# C-type lectin domain family 2 member L (CLEC2L), Macaca fascicularis

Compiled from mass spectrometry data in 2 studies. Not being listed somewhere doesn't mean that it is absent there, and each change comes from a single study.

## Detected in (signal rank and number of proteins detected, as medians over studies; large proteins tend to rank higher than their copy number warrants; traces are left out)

• spinal cord: no. 1200 of 5200 (1 study)
• cerebral cortex: no. 3500 of 5300 (1 study)

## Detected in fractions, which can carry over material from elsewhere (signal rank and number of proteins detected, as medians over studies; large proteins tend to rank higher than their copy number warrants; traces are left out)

• cerebral cortex, synaptosomes: no. 1800 of 7900 (1 study)